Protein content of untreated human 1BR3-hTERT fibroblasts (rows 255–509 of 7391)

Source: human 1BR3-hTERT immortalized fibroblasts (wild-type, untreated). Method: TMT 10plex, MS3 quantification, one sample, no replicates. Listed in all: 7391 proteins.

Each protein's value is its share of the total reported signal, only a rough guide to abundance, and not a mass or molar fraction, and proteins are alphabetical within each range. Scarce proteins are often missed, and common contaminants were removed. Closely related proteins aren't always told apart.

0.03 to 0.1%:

| Gene | Protein |
| --- | --- |
| ABCE1 | ATP-binding cassette sub-family E member 1 |
| ABCF1 | ATP-binding cassette sub-family F member 1 |
| ABCF2 | ATP-binding cassette sub-family F member 2 |
| ACADVL | Very long-chain specific acyl-CoA dehydrogenase, mitochondrial |
| ACTR3 | Actin-related protein 3 |
| AHCTF1 | Protein ELYS |
| AHCY | Adenosylhomocysteinase |
| AIMP1 | Aminoacyl tRNA synthase complex-interacting multifunctional protein 1 |
| ALDH18A1 | Delta-1-pyrroline-5-carboxylate synthase |
| ANXA1 | Annexin A1 |
| ANXA5 | Annexin A5 |
| AP2A1 | AP-2 complex subunit alpha-1 |
| ARCN1 | Coatomer subunit delta |
| ARHGEF1 | Rho guanine nucleotide exchange factor 1 |
| ASCC3 | Activating signal cointegrator 1 complex subunit 3 |
| ASPH | Aspartyl/asparaginyl beta-hydroxylase |
| ATIC | Bifunctional purine biosynthesis protein ATIC |
| ATXN2L | Ataxin-2-like protein |
| BASP1 | Brain acid soluble protein 1 |
| BAZ1B | Tyrosine-protein kinase BAZ1B |
| BCLAF1 | Bcl-2-associated transcription factor 1 |
| BOD1L1 | Biorientation of chromosomes in cell division protein 1-like 1 |
| CAPRIN1 | Caprin-1 |
| CAPZB | F-actin-capping protein subunit beta |
| CARS1 | Cysteine--tRNA ligase, cytoplasmic |
| CAV1 | Caveolin-1 |
| CAVIN1 | Caveolae-associated protein 1 |
| CCAR2 | Cell cycle and apoptosis regulator protein 2 |
| CD44 | CD44 antigen |
| CDC37 | Hsp90 co-chaperone Cdc37 |
| CDC5L | Cell division cycle 5-like protein |
| CEBPZ | CCAAT/enhancer-binding protein zeta |
| CENPF | Centromere protein F |
| CFL1 | Cofilin-1 |
| CLIC1 | Chloride intracellular channel protein 1 |
| CLIP1 | CAP-Gly domain-containing linker protein 1 |
| CNN2 | Calponin-2 |
| CNOT1 | CCR4-NOT transcription complex subunit 1 |
| COL6A2 | Collagen alpha-2(VI) chain |
| COPB2 | Coatomer subunit beta' |
| COPG1 | Coatomer subunit gamma-1 |
| CRYBG1 | Beta/gamma crystallin domain-containing protein 1 |
| CS | Citrate synthase, mitochondrial |
| CSPG4 | Chondroitin sulfate proteoglycan 4 |
| CTNNA1 | Catenin alpha-1 |
| CTNND1 | Catenin delta-1 |
| CTTN | Src substrate cortactin |
| CUL4B | Cullin-4B |
| DCTN1 | Dynactin subunit 1 |
| DDB1 | DNA damage-binding protein 1 |
| DDX1 | ATP-dependent RNA helicase DDX1 |
| DDX23 | Probable ATP-dependent RNA helicase DDX23 |
| DDX42 | ATP-dependent RNA helicase DDX42 |
| DHX30 | ATP-dependent RNA helicase DHX30 |
| DIAPH1 | Protein diaphanous homolog 1 |
| DLST | Dihydrolipoyllysine-residue succinyltransferase component of 2-oxoglutarate dehydrogenase complex, mitochondrial |
| DNAJA2 | DnaJ homolog subfamily A member 2 |
| DNAJC13 | DnaJ homolog subfamily C member 13 |
| DNM1L | Dynamin-1-like protein |
| ECPAS | Proteasome adapter and scaffold protein ECM29 |
| EDF1 | Endothelial differentiation-related factor 1 |
| EEF1B2 | Elongation factor 1-beta |
| EEF1D | Elongation factor 1-delta |
| EGFR | Epidermal growth factor receptor |
| EHD4 | EH domain-containing protein 4 |
| EIF2A | Eukaryotic translation initiation factor 2A |
| EIF2S3 | Eukaryotic translation initiation factor 2 subunit 3 |
| EIF3B | Eukaryotic translation initiation factor 3 subunit B |
| EIF3C | Eukaryotic translation initiation factor 3 subunit C |
| EIF3D | Eukaryotic translation initiation factor 3 subunit D |
| EIF3H | Eukaryotic translation initiation factor 3 subunit H |
| EIF3I | Eukaryotic translation initiation factor 3 subunit I |
| EIF4A1 | Eukaryotic initiation factor 4A-I |
| EIF4A3 | Eukaryotic initiation factor 4A-III |
| EPHA2 | Ephrin type-A receptor 2 |
| EXOSC10 | Exosome complex component 10 |
| EZR | Ezrin |
| FARSB | Phenylalanine--tRNA ligase beta subunit |
| FH | Fumarate hydratase, mitochondrial |
| FLII | Protein flightless-1 homolog |
| FSCN1 | Fascin |
| FUBP1 | Far upstream element-binding protein 1 |
| GBF1 | Golgi-specific brefeldin A-resistance guanine nucleotide exchange factor 1 |
| GDI2 | Rab GDP dissociation inhibitor beta |
| GLG1 | Golgi apparatus protein 1 |
| GMPS | GMP synthase [glutamine-hydrolyzing] |
| GOLGA3 | Golgin subfamily A member 3 |
| GTF2I | General transcription factor II-I |
| GTPBP4 | GTP-binding protein 4 |
| HADHA | Trifunctional enzyme subunit alpha, mitochondrial |
| HDGF | Hepatoma-derived growth factor |
| HECTD1 | E3 ubiquitin-protein ligase HECTD1 |
| HMGB1 | High mobility group protein B1 |
| HNRNPA1 | Heterogeneous nuclear ribonucleoprotein A1 |
| HNRNPA3 | Heterogeneous nuclear ribonucleoprotein A3 |
| HNRNPC | Heterogeneous nuclear ribonucleoproteins C1/C2 |
| HNRNPD | Heterogeneous nuclear ribonucleoprotein D0 |
| HNRNPH3 | Heterogeneous nuclear ribonucleoprotein H3 |
| HNRNPUL1 | Heterogeneous nuclear ribonucleoprotein U-like protein 1 |
| HNRNPUL2 | Heterogeneous nuclear ribonucleoprotein U-like protein 2 |
| HSD17B4 | Peroxisomal multifunctional enzyme type 2 |
| HSPB1 | Heat shock protein beta-1 |
| HUWE1 | E3 ubiquitin-protein ligase HUWE1 |
| IFI16 | Gamma-interferon-inducible protein 16 |
| IGF2BP1 | Insulin-like growth factor 2 mRNA-binding protein 1 |
| ILF2 | Interleukin enhancer-binding factor 2 |
| IMMT | MICOS complex subunit MIC60 |
| IPO4 | Importin-4 |
| IPO7 | Importin-7 |
| KIF4A | Chromosome-associated kinesin KIF4A |
| LAMC1 | Laminin subunit gamma-1 |
| LARP1 | La-related protein 1 |
| LETM1 | Mitochondrial proton/calcium exchanger protein |
| LONP1 | Lon protease homolog, mitochondrial |
| LRRFIP1 | Leucine-rich repeat flightless-interacting protein 1 |
| LUZP1 | Leucine zipper protein 1 |
| MARS1 | Methionine--tRNA ligase, cytoplasmic |
| MAT2A | S-adenosylmethionine synthase isoform type-2 |
| MCM2 | DNA replication licensing factor MCM2 |
| MCM3 | DNA replication licensing factor MCM3 |
| MCM5 | DNA replication licensing factor MCM5 |
| MIA3 | Transport and Golgi organization protein 1 homolog |
| MSH2 | DNA mismatch repair protein Msh2 |
| MTDH | Protein LYRIC |
| MVP | Major vault protein |
| MYLK | Myosin light chain kinase, smooth muscle |
| MYO1B | Unconventional myosin-Ib |
| MYO1C | Unconventional myosin-Ic |
| NAA15 | N-alpha-acetyltransferase 15, NatA auxiliary subunit |
| NAT10 | RNA cytidine acetyltransferase |
| NCAPH | Condensin complex subunit 2 |
| NCKAP1 | Nck-associated protein 1 |
| NNT | NAD(P) transhydrogenase, mitochondrial |
| NOP56 | Nucleolar protein 56 |
| NOP58 | Nucleolar protein 58 |
| NPEPPS | Puromycin-sensitive aminopeptidase |
| NSF | Vesicle-fusing ATPase |
| NUP107 | Nuclear pore complex protein Nup107 |
| OLA1 | Obg-like ATPase 1 |
| OPA1 | Dynamin-like GTPase OPA1, mitochondrial |
| P4HA1 | Prolyl 4-hydroxylase subunit alpha-1 |
| PAICS | Bifunctional phosphoribosylaminoimidazole carboxylase/phosphoribosylaminoimidazole succinocarboxamide synthetase |
| PCNA | Proliferating cell nuclear antigen |
| PDIA6 | Protein disulfide-isomerase A6 |
| PDLIM5 | PDZ and LIM domain protein 5 |
| PDLIM7 | PDZ and LIM domain protein 7 |
| PDS5A | Sister chromatid cohesion protein PDS5 homolog A |
| PGAM1 | Phosphoglycerate mutase 1 |
| PGD | 6-phosphogluconate dehydrogenase, decarboxylating |
| PGK1 | Phosphoglycerate kinase 1 |
| PHGDH | D-3-phosphoglycerate dehydrogenase |
| POLR2A | DNA-directed RNA polymerase II subunit RPB1 |
| POLR2B | DNA-directed RNA polymerase II subunit RPB2 |
| PPIA | Peptidyl-prolyl cis-trans isomerase A |
| PPM1G | Protein phosphatase 1G |
| PPP1R12A | Protein phosphatase 1 regulatory subunit 12A |
| PRDX1 | Peroxiredoxin-1 |
| PRDX3 | Thioredoxin-dependent peroxide reductase, mitochondrial |
| PRDX6 | Peroxiredoxin-6 |
| PRKCSH | Glucosidase 2 subunit beta |
| PRMT1 | Protein arginine N-methyltransferase 1 |
| PRPF6 | Pre-mRNA-processing factor 6 |
| PRRC2A | Protein PRRC2A |
| PSAP | Prosaposin |
| PSIP1 | PC4 and SFRS1-interacting protein |
| PSMC1 | 26S proteasome regulatory subunit 4 |
| PSMC3 | 26S proteasome regulatory subunit 6A |
| PSMC5 | 26S proteasome regulatory subunit 8 |
| PTK7 | Inactive tyrosine-protein kinase 7 |
| PTMA | Prothymosin alpha |
| RACK1 | Small ribosomal subunit protein RACK1 |
| RANGAP1 | Ran GTPase-activating protein 1 |
| RBM28 | RNA-binding protein 28 |
| RCC1 | Regulator of chromosome condensation |
| RCC2 | Protein RCC2 |
| RECQL | ATP-dependent DNA helicase Q1 |
| RIF1 | Telomere-associated protein RIF1 |
| RNF20 | E3 ubiquitin-protein ligase BRE1A |
| RNF213 | E3 ubiquitin-protein ligase RNF213 |
| ROCK2 | Rho-associated protein kinase 2 |
| RPA1 | Replication protein A 70 kDa DNA-binding subunit |
| RPL12 | Large ribosomal subunit protein uL11 |
| RPL13A | Large ribosomal subunit protein uL13 |
| RPL17 | Large ribosomal subunit protein uL22 |
| RPL18A | Large ribosomal subunit protein eL20 |
| RPL21 | Large ribosomal subunit protein eL21 |
| RPL23 | Large ribosomal subunit protein uL14 |
| RPL23A | Large ribosomal subunit protein uL23 |
| RPL27 | Large ribosomal subunit protein eL27 |
| RPL31 | Large ribosomal subunit protein eL31 |
| RPL8 | Large ribosomal subunit protein uL2 |
| RPL9 | Large ribosomal subunit protein uL6 |
| RPLP0 | Large ribosomal subunit protein uL10 |
| RPLP2 | Large ribosomal subunit protein P2 |
| RPS11 | Small ribosomal subunit protein uS17 |
| RPS12 | Small ribosomal subunit protein eS12 |
| RPS15 | Small ribosomal subunit protein uS19 |
| RPS16 | Small ribosomal subunit protein uS9 |
| RPS18 | Small ribosomal subunit protein uS13 |
| RPS25 | Small ribosomal subunit protein eS25 |
| RPS5 | Small ribosomal subunit protein uS7 |
| RPS6 | Small ribosomal subunit protein eS6 |
| RPS7 | Small ribosomal subunit protein eS7 |
| RPS8 | Small ribosomal subunit protein eS8 |
| RPSA | Small ribosomal subunit protein uS2 |
| RRM1 | Ribonucleoside-diphosphate reductase large subunit |
| RTCB | RNA-splicing ligase RtcB homolog |
| RUVBL1 | RuvB-like 1 |
| RUVBL2 | RuvB-like 2 |
| SAFB | Scaffold attachment factor B1 |
| SEC31A | Protein transport protein Sec31A |
| SEPTIN7 | Septin-7 |
| SEPTIN9 | Septin-9 |
| SH3BP4 | SH3 domain-binding protein 4 |
| SHMT2 | Serine hydroxymethyltransferase, mitochondrial |
| SLC1A5 | Neutral amino acid transporter B(0) |
| SLC25A3 | Solute carrier family 25 member 3 |
| SMARCA5 | SWI/SNF-related matrix-associated actin-dependent regulator of chromatin subfamily A member 5 |
| SMARCC2 | SWI/SNF complex subunit SMARCC2 |
| SMCHD1 | Structural maintenance of chromosomes flexible hinge domain-containing protein 1 |
| SNRNP70 | U1 small nuclear ribonucleoprotein 70 kDa |
| SRPRA | Signal recognition particle receptor subunit alpha |
| SRRM2 | Serine/arginine repetitive matrix protein 2 |
| SRRT | Serrate RNA effector molecule homolog |
| SSRP1 | FACT complex subunit SSRP1 |
| STMN1 | Stathmin |
| SYNE1 | Nesprin-1 |
| SYNE2 | Nesprin-2 |
| TAGLN | Transgelin |
| TALDO1 | Transaldolase |
| TFG | Protein TFG |
| THBS1 | Thrombospondin-1 |
| THRAP3 | Thyroid hormone receptor-associated protein 3 |
| TJP1 | Tight junction protein 1 |
| TJP2 | Tight junction protein 2 |
| TNKS1BP1 | 182 kDa tankyrase-1-binding protein |
| TP53BP1 | TP53-binding protein 1 |
| TPP2 | Tripeptidyl-peptidase 2 |
| TRIO | Triple functional domain protein |
| TRIP11 | Thyroid receptor-interacting protein 11 |
| TRIP12 | E3 ubiquitin-protein ligase TRIP12 |
| TSR1 | Pre-rRNA-processing protein TSR1 homolog |
| TXLNA | Alpha-taxilin |
| UBA2 | SUMO-activating enzyme subunit 2 |
| UBAP2L | Ubiquitin-associated protein 2-like |
| UBTF | Nucleolar transcription factor 1 |
| UGP2 | UTP--glucose-1-phosphate uridylyltransferase |
| UPF1 | Regulator of nonsense transcripts 1 |
| USP7 | Ubiquitin carboxyl-terminal hydrolase 7 |
| UTP14A | U3 small nucleolar RNA-associated protein 14 homolog A |
| UTP20 | Small subunit processome component 20 homolog |
| WDR1 | WD repeat-containing protein 1 |
| YLPM1 | YLP motif-containing protein 1 |
| YWHAE | 14-3-3 protein epsilon |
| YWHAZ | 14-3-3 protein zeta/delta |